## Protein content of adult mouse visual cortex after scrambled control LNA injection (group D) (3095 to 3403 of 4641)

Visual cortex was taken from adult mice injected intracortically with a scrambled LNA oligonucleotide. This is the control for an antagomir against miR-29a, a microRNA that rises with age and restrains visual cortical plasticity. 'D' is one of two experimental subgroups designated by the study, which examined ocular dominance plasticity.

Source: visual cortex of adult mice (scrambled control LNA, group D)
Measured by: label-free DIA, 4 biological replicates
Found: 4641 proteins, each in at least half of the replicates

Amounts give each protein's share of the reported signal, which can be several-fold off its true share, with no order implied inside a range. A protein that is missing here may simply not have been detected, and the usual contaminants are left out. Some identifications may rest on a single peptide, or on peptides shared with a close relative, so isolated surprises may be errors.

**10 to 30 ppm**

Abcb9
Abhd10
Abhd14b
Acan
Acsf3
Acsl4
Adamts5
Adcy5
Adgrb2
Adissp
Agpat5
Ahsg
Aida
Aifm3
Amigo1
Anapc4
Ankmy2
Apip
Aplp2
Apool
Arhgdib
Arhgef17
Arl6
Armt1
Arpp21
Aspscr1
Atg5
Atl3
Atp13a1
Babam1
Bag4
Bcl2l2
Bpgm
C4b
Ca1
Ca10
Camsap1
Capn1
Cc2d1a
Ccdc6
Cd99l2
Cdk14
Celf1
Cetn2
Cfap418
Cfdp1
Chid1
Chmp2a
Chmp2b
Chtop
Clcn4
Cldn12
Cluh
Cmbl
Cmtr1
Cnot1
Cnot9
Cntfr
Coa7
Colec10
Cpsf4
Cpt2
Csdc2
Cstf2
Ctps1
Ddhd1
Dennd10
Dgkg
Dhodh
Dhx30
Dmd
Dnajc7
Doc2a
Dpm3
Ech1
Edf1
Efnb1
Efnb3
Eif3h
Eif3m
Elfn2
Elp5
Emc4
Emc7
Emc8
Ephb2
Ero1a
F3
Fbxo7
Fdx1
Fez1
Fgf1
Fhl2
Fkbp5
Fmn2
Fmnl1
Fnbp1l
Fto
Fyn
Gabrd
Galk2
Garnl3
Gatad2b
Gcat
Gde1
Gfus
Gmds
Gng5
Golm2
Golt1b
Gpc5
Gpsm1
Grn
Gys1
Hapln2
Hdac6
Hmga1
Hnrnpul1
Hsdl2
Hypk
Iba57
Igbp1
Igkc
Inpp5j
Ipo4
Iqgap2
Itsn2
Katnal1
Kcna3
Kcna6
Kcnc3
Kpna6
Ktn1
Kyat1
Lamtor1
Lbh
Letmd1
Lmtk3
Lrrfip2
Lrrtm1
Lsm12
Lsm5
Luc7l2
Luc7l3
Luzp1
Ly6e
Lzts3
Mboat7
Mcts1
Mef2c
Megf9
Micu1
Minpp1
Mix23
Mmab
Mob2
Mrpl18
Mrpl22
Mrpl23
Mrpl41
Mrpl45
Mrpl49
Mrpl9
Mrps16
Mrps17
Mrps21
Mrps22
Mrps28
Mrps30
Mrrf
Msrb2
Mtmr9
Mtss2
Myg1
Naa15
Ndufaf1
Necab2
Nell2
Ngly1
Nhp2
Nid2
Nipa1
Nme3
Nmt2
Nrbp1
Nsmf
Nudt9
Osbpl10
Osbpl2
Pak5
Palmd
Pam
Pank4
Pbxip1
Pcyt1a
Pdxdc1
Pld4
Plin3
Pmm2
Pomgnt2
Ppox
Ppp1r11
Ppp1r14a
Prickle2
Prpf31
Prpf4
Prrc2a
Psmb8
Psmf1
Ptp4a1
Ptrhd1
Pycard
Pym1
R3hdm2
Rab15
Rab27b
Rab3ip
Rap2c
Rbm17
Rcc1
Rcn1
Reps1
Retreg2
Rexo2
Rit2
Rmdn1
Rsu1
S100a6
Sarm1
Sars2
Scg5
Scn4b
Scrg1
Sdf2l1
Sema7a
Serpina1b
Serping1
Sestd1
Sf3b5
Shmt1
Slc12a6
Slc1a1
Slc23a2
Slc29a2
Slc38a2
Smad2/Smad3/Smad9
Smarca4
Smim1
Smu1
Sncg
Sorl1
Spag17
Spcs2
Spire1
Stk11
Sts
Sumo2
Supt16h
Supv3l1
Tbce
Tcea1
Tdrkh
Tgfbrap1
Tgm2
Thumpd1
Tigar
Timm23
Tjp2
Tm9sf3
Tmem177
Tmem258
Tmod4
Tnik
Top1
Tpmt
Trappc6b
Trappc9
Trim32
Trmt6
Trpv2
Tspan9
Ttc19
Ttc9b
Tyro3
Uba1y
Ublcp1
Ubp1
Uqcc2
Urm1
Usp10
Usp47
Vamp4
Vmp1
Vps11
Vps18
Vps25
Vps26c
Washc5
Wdfy2
Wdr45
Wnk1
Xpo5
Yars2
Ybx1
Yif1b
Yjefn3
Ythdf3
Znf365
Zzef1